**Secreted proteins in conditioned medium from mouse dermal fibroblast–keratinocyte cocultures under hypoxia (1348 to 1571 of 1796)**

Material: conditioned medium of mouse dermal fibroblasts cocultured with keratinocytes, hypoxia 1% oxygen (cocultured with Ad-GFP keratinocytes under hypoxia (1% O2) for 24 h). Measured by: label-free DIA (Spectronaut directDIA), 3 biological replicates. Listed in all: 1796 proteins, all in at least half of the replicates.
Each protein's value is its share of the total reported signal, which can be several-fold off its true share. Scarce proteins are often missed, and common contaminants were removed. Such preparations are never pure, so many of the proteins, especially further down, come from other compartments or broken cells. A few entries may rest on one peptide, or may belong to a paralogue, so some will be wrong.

| gene | name | abundance (ppm) | seen in | usual location |
| --- | --- | --- | --- | --- |
| Sypl1 | Synaptophysin-like protein 1 | 43 | 3/3 | cytoplasmic vesicle membrane and melanosome |
| Farsa | Phenylalanine--tRNA ligase alpha subunit | 43 | 3/3 | cytoplasm |
| Lmnb1 | Lamin-B1 | 43 | 3/3 | nucleus |
| Hdhd2 | Haloacid dehalogenase-like hydrolase domain-containing protein 2 | 43 | 3/3 |  |
| Nutf2 | Nuclear transport factor 2 | 42 | 3/3 | cytoplasm and cytosol |
| Btf3 | Transcription factor BTF3 | 42 | 3/3 | cytoplasm and nucleus |
| Kpna4 | Importin subunit alpha-3 | 42 | 3/3 | cytoplasm and nucleus |
| Lrpap1 | Alpha-2-macroglobulin receptor-associated protein | 42 | 3/3 | rough endoplasmic reticulum lumen and endoplasmic reticulum |
| Rbbp7 | Histone-binding protein RBBP7 | 42 | 3/3 | nucleus |
| Carhsp1 | Calcium-regulated heat stable protein 1 | 42 | 3/3 | cytoplasm and p-body |
| B4galnt1 | Beta-1,4 N-acetylgalactosaminyltransferase 1 | 42 | 3/3 | Golgi |
| Ang | Angiogenin | 41 | 3/3 | secreted and nucleus |
| Cpne1 | Copine-1 | 41 | 3/3 | nucleus and cytoplasm |
| Paics | Bifunctional phosphoribosylaminoimidazole carboxylase/phosphoribosylaminoimidazole succinocarboxamide synthetase | 41 | 3/3 |  |
| Acin1 | Apoptotic chromatin condensation inducer in the nucleus | 41 | 3/3 | nucleus and nucleoplasm |
| Ythdf2 | YTH domain-containing family protein 2 | 41 | 3/3 | cytoplasm and cytosol |
| Plin3 | Perilipin-3 | 41 | 3/3 | lipid droplet and endosome membrane |
| Cope | Coatomer subunit epsilon | 41 | 3/3 | cytoplasm and Golgi |
| Btd | Biotinidase | 41 | 3/3 | secreted and extracellular space |
| Sema3e | Semaphorin-3E | 41 | 3/3 | secreted |
| Lrrfip1 | Leucine-rich repeat flightless-interacting protein 1 | 41 | 3/3 | nucleus and cytoplasm |
| Hsd17b4 | Peroxisomal multifunctional enzyme type 2 | 41 | 3/3 | peroxisome |
| Sdf2 | Stromal cell-derived factor 2 | 40 | 3/3 | secreted |
| Asl | Argininosuccinate lyase | 40 | 3/3 |  |
| Srp9 | Signal recognition particle 9 kDa protein | 40 | 3/3 | cytoplasm |
| Ap1s1 | AP-1 complex subunit sigma-1A | 40 | 3/3 | Golgi and cytoplasmic vesicle membrane |
| Hagh | Hydroxyacylglutathione hydrolase, mitochondrial | 40 | 3/3 | mitochondrion and cytoplasm |
| Plpp3 | Phospholipid phosphatase 3 | 40 | 3/3 | cell membrane and basolateral cell membrane |
| Pltp | Phospholipid transfer protein | 40 | 3/3 | secreted and nucleus |
| Nae1 | NEDD8-activating enzyme E1 regulatory subunit | 40 | 3/3 | cell membrane |
| Mcts1 | Malignant T-cell-amplified sequence 1 | 40 | 3/3 | cytoplasm |
| Crabp2 | Cellular retinoic acid-binding protein 2 | 39 | 3/3 | cytoplasm and endoplasmic reticulum |
| Nrcam | Neuronal cell adhesion molecule | 39 | 3/3 | cell membrane and cell projection |
| Arsb | Arylsulfatase B | 39 | 3/3 | lysosome and cell surface |
| Chmp2a | Charged multivesicular body protein 2a | 39 | 3/3 | late endosome membrane and cytoplasm |
| Ola1 | Obg-like ATPase 1 | 39 | 3/3 | cytoplasm and nucleus |
| Efnb2 | Ephrin-B2 | 39 | 3/3 | cell membrane and cell junction |
| Phpt1 | 14 kDa phosphohistidine phosphatase | 39 | 3/3 | cytoplasm |
| Csrp2 | Cysteine and glycine-rich protein 2 | 39 | 3/3 | nucleus |
| Npepl1 | Probable aminopeptidase NPEPL1 | 39 | 3/3 |  |
| Isg15 | Ubiquitin-like protein ISG15 | 39 | 3/3 | cytoplasm and secreted |
| Ubxn1 | UBX domain-containing protein 1 | 39 | 3/3 | cytoplasm |
| Dct | L-dopachrome tautomerase | 39 | 3/3 | melanosome membrane and melanosome |
| Nolc1 | Nucleolar and coiled-body phosphoprotein 1 | 38 | 3/3 | nucleus and nucleolus |
| Napa | Alpha-soluble NSF attachment protein | 38 | 3/3 | cell membrane |
| Il1rl1 | Interleukin-1 receptor-like 1 | 38 | 3/3 | cell membrane and secreted |
| Cemip | Cell migration-inducing and hyaluronan-binding protein | 38 | 3/3 | nucleus and cytoplasm |
| Aacs | Acetoacetyl-CoA synthetase | 38 | 3/3 | cytoplasm and cytosol |
| Rps24 | Small ribosomal subunit protein eS24 | 38 | 3/3 | cytoplasm and nucleus |
| Cpped1 | Serine/threonine-protein phosphatase CPPED1 | 38 | 3/3 | cytoplasm |
| Arl6ip5 | PRA1 family protein 3 | 38 | 3/3 | endoplasmic reticulum and cell membrane |
| F11r | Junctional adhesion molecule A | 38 | 3/3 | cell junction and tight junction |
| Pacsin2 | Protein kinase C and casein kinase substrate in neurons protein 2 | 38 | 3/3 | cytoplasm and cytoskeleton |
| Cd63 | CD63 antigen | 38 | 3/3 | cell membrane and lysosome |
| Idh3a | Isocitrate dehydrogenase [NAD] subunit alpha, mitochondrial | 38 | 3/3 | mitochondrion |
| Gsdma | Gasdermin-A | 38 | 3/3 | cytoplasm and perinuclear region |
| Tgfb1i1 | Transforming growth factor beta-1-induced transcript 1 protein | 38 | 3/3 | cell junction and focal adhesion |
| Naa15 | N-alpha-acetyltransferase 15, NatA auxiliary subunit | 38 | 3/3 | cytoplasm and nucleus |
| Tpd52 | Tumor protein D52 | 37 | 3/3 |  |
| Furin | Furin | 37 | 3/3 | Golgi and cell membrane |
| Psme3 | Proteasome activator complex subunit 3 | 37 | 3/3 | nucleus and cytoplasm |
| Itgb4 | Integrin beta-4 | 37 | 3/3 | cell membrane and cell junction |
| Actr1a | Alpha-centractin | 37 | 3/3 | cytoplasm and cytoskeleton |
| Xdh | Xanthine dehydrogenase/oxidase | 37 | 3/3 | cytoplasm and peroxisome |
| Rps15 | Small ribosomal subunit protein uS19 | 37 | 3/3 | cytoplasm |
| Fzd7 | Frizzled-7 | 37 | 3/3 | cell membrane and endosome membrane |
| Arl6ip1 | ADP-ribosylation factor-like protein 6-interacting protein 1 | 37 | 3/3 | endomembrane system and endoplasmic reticulum |
| Pdcd6 | Programmed cell death protein 6 | 37 | 3/3 | endoplasmic reticulum and cytoplasmic vesicle |
| Galnt18 | Polypeptide N-acetylgalactosaminyltransferase 18 | 37 | 3/3 | Golgi |
| Adam17 | Disintegrin and metalloproteinase domain-containing protein 17 | 37 | 3/3 | cell membrane and secreted |
| Uqcrc2 | Cytochrome b-c1 complex subunit 2, mitochondrial | 37 | 3/3 | mitochondrion |
| Nudt21 | Cleavage and polyadenylation specificity factor subunit 5 | 36 | 3/3 | nucleus and cytoplasm |
| Mmp11 | Stromelysin-3 | 36 | 3/3 | secreted and extracellular space |
| Stt3a | Dolichyl-diphosphooligosaccharide--protein glycosyltransferase subunit STT3A | 36 | 3/3 | endoplasmic reticulum |
| Slc2a1 | Solute carrier family 2, facilitated glucose transporter member 1 | 36 | 3/3 | cell membrane and photoreceptor inner segment |
| Qars1 | Glutamine--tRNA ligase | 36 | 3/3 | cytoplasm and cytosol |
| Gla | Alpha-galactosidase A | 36 | 3/3 | lysosome |
| Dpp7 | Dipeptidyl peptidase 2 | 36 | 3/3 | lysosome and cytoplasmic vesicle |
| Lsm2 | U6 snRNA-associated Sm-like protein LSm2 | 35 | 3/3 | nucleus |
| Numa1 | Nuclear mitotic apparatus protein 1 | 35 | 3/3 | nucleus and nucleoplasm |
| Dazap1 | DAZ-associated protein 1 | 35 | 3/3 | cytoplasm and nucleus |
| Il4r | Interleukin-4 receptor subunit alpha | 35 | 3/3 | cell membrane and secreted |
| Eif1a/Eif1ax | Eukaryotic translation initiation factor 1A | 35 | 3/3 | cytoplasm |
| Erap1 | Endoplasmic reticulum aminopeptidase 1 | 35 | 3/3 | endoplasmic reticulum |
| Dnm1l | Dynamin-1-like protein | 35 | 3/3 | cytoplasm and cytosol |
| Atp5pb | ATP synthase peripheral stalk subunit b, mitochondrial | 35 | 3/3 | mitochondrion |
| Igf2r | Cation-independent mannose-6-phosphate receptor | 35 | 3/3 | Golgi and endosome membrane |
| Crkl | Crk-like protein | 35 | 3/3 |  |
| Ppp2r2a | Serine/threonine-protein phosphatase 2A 55 kDa regulatory subunit B alpha isoform | 35 | 3/3 |  |
| Pla2g15 | Lysosomal phospholipase A and acyltransferase | 35 | 3/3 | secreted and lysosome |
| Bcam | Basal cell adhesion molecule | 35 | 3/3 | cell membrane |
| Mustn1 | Musculoskeletal embryonic nuclear protein 1 | 34 | 3/3 | nucleus and cytoplasm |
| Ppp1r11 | E3 ubiquitin-protein ligase PPP1R11 | 34 | 3/3 |  |
| Ubfd1 | Ubiquitin domain-containing protein UBFD1 | 34 | 3/3 |  |
| Dnajc8 | DnaJ homolog subfamily C member 8 | 34 | 3/3 | nucleus |
| Eno3 | Beta-enolase | 34 | 2/3 | cytoplasm |
| Cops5 | COP9 signalosome complex subunit 5 | 34 | 3/3 | cytoplasm and cytosol |
| Ppp1r18 | Phostensin | 34 | 3/3 | cytoplasm and cytoskeleton |
| Il1rap | Interleukin-1 receptor accessory protein | 34 | 3/3 | cell membrane and secreted |
| Lmod1 | Leiomodin-1 | 34 | 3/3 | cytoplasm and myofibril |
| Ugdh | UDP-glucose 6-dehydrogenase | 34 | 3/3 |  |
| Nectin1 | Nectin-1 | 34 | 3/3 | cell membrane and cell junction |
| Prkacb | cAMP-dependent protein kinase catalytic subunit beta | 34 | 3/3 | cytoplasm and cell membrane |
| Dynlrb1 | Dynein light chain roadblock-type 1 | 33 | 3/3 | cytoplasm and cytoskeleton |
| S100a13 | Protein S100-A13 | 33 | 3/3 | cytoplasm and secreted |
| Arf6 | ADP-ribosylation factor 6 | 33 | 3/3 | cytoplasm and cytosol |
| Vldlr | Very low-density lipoprotein receptor | 33 | 3/3 | membrane and clathrin-coated pit |
| Eloc | Elongin-C | 33 | 3/3 | nucleus |
| Rras2 | Ras-related protein R-Ras2 | 33 | 3/3 | cell membrane and Golgi |
| Atp5pd | ATP synthase peripheral stalk subunit d, mitochondrial | 33 | 3/3 | mitochondrion |
| Gmps | GMP synthase [glutamine-hydrolyzing] | 33 | 3/3 | cytoplasm and cytosol |
| Ssrp1 | FACT complex subunit SSRP1 | 33 | 3/3 | nucleus and chromosome |
| Snx6 | Sorting nexin-6 | 33 | 3/3 | early endosome membrane and cytoplasmic vesicle |
| Arf5 | ADP-ribosylation factor 5 | 33 | 3/3 | Golgi and cytoplasm |
| Tgfb3 | Transforming growth factor beta-3 proprotein | 33 | 3/3 | secreted and extracellular space |
| Tubal3 | Tubulin alpha chain-like 3 | 33 | 3/3 | cytoplasm and cytoskeleton |
| Phb1 | Prohibitin 1 | 33 | 3/3 | mitochondrion and nucleus |
| Mpi | Mannose-6-phosphate isomerase | 32 | 3/3 | cytoplasm |
| Nsmaf | Protein FAN | 32 | 3/3 |  |
| Eif3m | Eukaryotic translation initiation factor 3 subunit M | 32 | 3/3 | cytoplasm |
| Tln2 | Talin-2 | 32 | 3/3 | cytoplasm and cell junction |
| Tpd52l2 | Tumor protein D54 | 32 | 3/3 |  |
| Aldh2 | Aldehyde dehydrogenase, mitochondrial | 32 | 3/3 | mitochondrion |
| Tubb3 | Tubulin beta-3 chain | 32 | 3/3 | cytoplasm and cytoskeleton |
| Tial1 | Nucleolysin TIAR | 32 | 3/3 | nucleus and cytoplasm |
| Arl1 | ADP-ribosylation factor-like protein 1 | 32 | 3/3 | Golgi and membrane |
| Tpr | Nucleoprotein TPR | 32 | 3/3 | nucleus and nuclear pore complex |
| Gaa | Lysosomal alpha-glucosidase | 32 | 3/3 | lysosome |
| Atp5f1c | ATP synthase F(1) complex subunit gamma, mitochondrial | 31 | 3/3 | mitochondrion |
| Epcam | Epithelial cell adhesion molecule | 31 | 3/3 | lateral cell membrane and cell junction |
| Ostc | Oligosaccharyltransferase complex subunit OSTC | 31 | 2/3 | endoplasmic reticulum and membrane |
| Gask1b | Golgi-associated kinase 1B | 31 | 3/3 | Golgi |
| Cstf3 | Cleavage stimulation factor subunit 3 | 31 | 2/3 | nucleus |
| Gclc | Glutamate--cysteine ligase catalytic subunit | 31 | 3/3 |  |
| Mtdh | Protein LYRIC | 31 | 3/3 | endoplasmic reticulum and nucleus |
| Ddx3x | ATP-dependent RNA helicase DDX3X | 31 | 3/3 | cell membrane and nucleus |
| Ppp2cb | Serine/threonine-protein phosphatase 2A catalytic subunit beta isoform | 31 | 2/3 | cytoplasm and nucleus |
| C1rb | Complement C1r-B subcomponent | 31 | 3/3 | secreted and cell surface |
| Rpl37a | Large ribosomal subunit protein eL43 | 31 | 3/3 | cytoplasm |
| Ube2z | Ubiquitin-conjugating enzyme E2 Z | 31 | 3/3 | cytoplasm and nucleus |
| Acot9 | Acyl-coenzyme A thioesterase 9, mitochondrial | 30 | 3/3 | mitochondrion |
| Serpinb8 | Serpin B8 | 30 | 3/3 | cytoplasm |
| Prps1 | Ribose-phosphate pyrophosphokinase 1 | 30 | 3/3 |  |
| Psmc1 | 26S proteasome regulatory subunit 4 | 30 | 3/3 | cytoplasm and nucleus |
| Eif4a3 | Eukaryotic initiation factor 4A-III | 30 | 3/3 | nucleus and cytoplasm |
| Sgta | Small glutamine-rich tetratricopeptide repeat-containing protein alpha | 30 | 3/3 | cytoplasm and nucleus |
| Gpc6 | Glypican-6 | 30 | 3/3 | cell membrane and secreted |
| Myh11 | Myosin-11 | 30 | 3/3 | melanosome and cytoplasm |
| Csde1 | Cold shock domain-containing protein E1 | 30 | 3/3 | cytoplasm and stress granule |
| Ppih | Peptidyl-prolyl cis-trans isomerase H | 30 | 3/3 | nucleus and cytoplasm |
| Fuca2 | Plasma alpha-L-fucosidase | 30 | 3/3 | secreted |
| Zpr1 | Zinc finger protein ZPR1 | 29 | 3/3 | nucleus and cytoplasm |
| Snx2 | Sorting nexin-2 | 29 | 3/3 | early endosome membrane and cell projection |
| Niban1 | Protein Niban 1 | 29 | 3/3 | cytoplasm and membrane |
| Ube2r2 | Ubiquitin-conjugating enzyme E2 R2 | 29 | 3/3 |  |
| Ubap2l | Ubiquitin-associated protein 2-like | 29 | 3/3 | nucleus and chromosome |
| Sh3kbp1 | SH3 domain-containing kinase-binding protein 1 | 29 | 3/3 | cytoplasm and cytoskeleton |
| Myh10 | Myosin-10 | 28 | 3/3 | cell projection and lamellipodium |
| Ssr4 | Translocon-associated protein subunit delta | 28 | 3/3 | endoplasmic reticulum |
| Nhlrc3 | NHL repeat-containing protein 3 | 28 | 3/3 |  |
| Pcmt1 | Protein-L-isoaspartate(D-aspartate) O-methyltransferase | 28 | 3/3 | cytoplasm and cytosol |
| Ilf2 | Interleukin enhancer-binding factor 2 | 28 | 2/3 | nucleus and nucleolus |
| Psmb9 | Proteasome subunit beta type-9 | 28 | 2/3 | cytoplasm and nucleus |
| Nampt | Nicotinamide phosphoribosyltransferase | 28 | 3/3 | nucleus and cytoplasm |
| Mmp17 | Matrix metalloproteinase-17 | 28 | 3/3 | cell membrane and secreted |
| Prkaca | cAMP-dependent protein kinase catalytic subunit alpha | 28 | 3/3 | cytoplasm and cell membrane |
| Met | Hepatocyte growth factor receptor | 28 | 3/3 | membrane |
| Prkar2a | cAMP-dependent protein kinase type II-alpha regulatory subunit | 27 | 3/3 | cytoplasm and cell membrane |
| Ppm1g | Protein phosphatase 1G | 27 | 3/3 | nucleus and membrane |
| Rock2 | Rho-associated protein kinase 2 | 27 | 3/3 | cytoplasm and cell membrane |
| Eda2r | Tumor necrosis factor receptor superfamily member 27 | 27 | 3/3 | membrane |
| Eif5 | Eukaryotic translation initiation factor 5 | 27 | 3/3 | cytoplasm |
| Atp6v1g1 | V-type proton ATPase subunit G 1 | 27 | 3/3 | apical cell membrane |
| Fuca1 | Tissue alpha-L-fucosidase | 27 | 3/3 | lysosome |
| Aldh3a1 | Aldehyde dehydrogenase, dimeric NADP-preferring | 27 | 3/3 | cytoplasm |
| Slc44a2 | Choline transporter-like protein 2 | 27 | 3/3 | cell membrane and mitochondrion |
| Rcc1 | Regulator of chromosome condensation | 26 | 3/3 | nucleus and chromosome |
| Naa25 | N-alpha-acetyltransferase 25, NatB auxiliary subunit | 26 | 3/3 | cytoplasm |
| Mapk14 | Mitogen-activated protein kinase 14 | 26 | 2/3 | cytoplasm and nucleus |
| Gnpda1/Gnpda2 | Glucosamine-6-phosphate deaminase 1 | 26 | 3/3 | cytoplasm |
| Gpnmb | Transmembrane glycoprotein NMB | 26 | 3/3 | cell membrane and melanosome membrane |
| Dhfr | Dihydrofolate reductase | 26 | 3/3 | mitochondrion and cytoplasm |
| Sf3b4 | Splicing factor 3B subunit 4 | 26 | 2/3 | nucleus |
| Fibin | Fin bud initiation factor homolog | 26 | 3/3 | secreted and Golgi |
| Map7d1 | MAP7 domain-containing protein 1 | 26 | 3/3 | cytoplasm and cytoskeleton |
| Esyt1 | Extended synaptotagmin-1 | 26 | 3/3 | endoplasmic reticulum and cell membrane |
| Ripk3 | Receptor-interacting serine/threonine-protein kinase 3 | 26 | 3/3 | cytoplasm and cytosol |
| Reep5 | Receptor expression-enhancing protein 5 | 26 | 3/3 | endoplasmic reticulum and sarcoplasmic reticulum membrane |
| Apip | Methylthioribulose-1-phosphate dehydratase | 26 | 3/3 | cytoplasm |
| Cad | Multifunctional protein CAD | 26 | 3/3 | cytoplasm and nucleus |
| Idua | Alpha-L-iduronidase | 26 | 3/3 | lysosome |
| Rnf114 | E3 ubiquitin-protein ligase RNF114 | 25 | 3/3 | cytoplasm and nucleus |
| Uba3 | NEDD8-activating enzyme E1 catalytic subunit | 25 | 3/3 |  |
| Cfb | Complement factor B | 25 | 3/3 | secreted and cell surface |
| Aimp2 | Aminoacyl tRNA synthase complex-interacting multifunctional protein 2 | 25 | 3/3 | cytoplasm and cytosol |
| Slc1a5 | Neutral amino acid transporter B(0) | 25 | 2/3 | cell membrane and melanosome |
| Gltp | Glycolipid transfer protein | 25 | 3/3 | cytoplasm |
| Metap1 | Methionine aminopeptidase 1 | 25 | 3/3 | cytoplasm |
| Gabarapl2 | Gamma-aminobutyric acid receptor-associated protein-like 2 | 25 | 3/3 | cytoplasmic vesicle and autophagosome |
| Pla1a | Phospholipase A1 member A | 25 | 3/3 | secreted |
| Kctd12 | BTB/POZ domain-containing protein KCTD12 | 25 | 3/3 | presynaptic cell membrane and postsynaptic cell membrane |
| Ddx5 | Probable ATP-dependent RNA helicase DDX5 | 25 | 3/3 | nucleus and nucleolus |
| Pin1 | Peptidyl-prolyl cis-trans isomerase NIMA-interacting 1 | 24 | 3/3 | nucleus and cytoplasm |
| Adam19 | Disintegrin and metalloproteinase domain-containing protein 19 | 24 | 2/3 | membrane |
| Emb | Embigin | 24 | 2/3 | cell membrane and synapse |
| Cyrib | CYFIP-related Rac1 interactor B | 24 | 3/3 | membrane and mitochondrion |
| Pfkl | ATP-dependent 6-phosphofructokinase, liver type | 23 | 3/3 | cytoplasm |
| Rab21 | Ras-related protein Rab-21 | 23 | 3/3 | endoplasmic reticulum and Golgi |
| Tpbg | Trophoblast glycoprotein | 23 | 3/3 | cell membrane |
| Tiprl | TIP41-like protein | 23 | 3/3 | cytoplasm |
| Epha1 | Ephrin type-A receptor 1 | 23 | 2/3 | cell membrane |
| Irf2bpl | Probable E3 ubiquitin-protein ligase IRF2BPL | 23 | 3/3 | nucleus |
| Adamts7 | A disintegrin and metalloproteinase with thrombospondin motifs 7 | 23 | 3/3 | secreted and extracellular space |
| Stom | Stomatin | 23 | 3/3 | cell membrane and cytoplasm |
| Acbd3 | Golgi resident protein GCP60 | 23 | 2/3 | Golgi and mitochondrion |
| Vegfc | Vascular endothelial growth factor C | 23 | 3/3 | secreted |
| Tacstd2 | Tumor-associated calcium signal transducer 2 | 23 | 3/3 | membrane |
| Decr1 | 2,4-dienoyl-CoA reductase [(3E)-enoyl-CoA-producing], mitochondrial | 23 | 3/3 | mitochondrion |
| Eftud2 | 116 kDa U5 small nuclear ribonucleoprotein component | 22 | 3/3 | nucleus |
| Vdac3 | Non-selective voltage-gated ion channel VDAC3 | 22 | 2/3 | mitochondrion and membrane |
| Szrd1 | SUZ RNA-binding domain-containing | 22 | 2/3 |  |
| Hectd1 | E3 ubiquitin-protein ligase HECTD1 | 22 | 3/3 |  |
| Ppp5c | Serine/threonine-protein phosphatase 5 | 22 | 3/3 | nucleus and cytoplasm |
| Gorasp2 | Golgi reassembly-stacking protein 2 | 22 | 2/3 | Golgi and endoplasmic reticulum |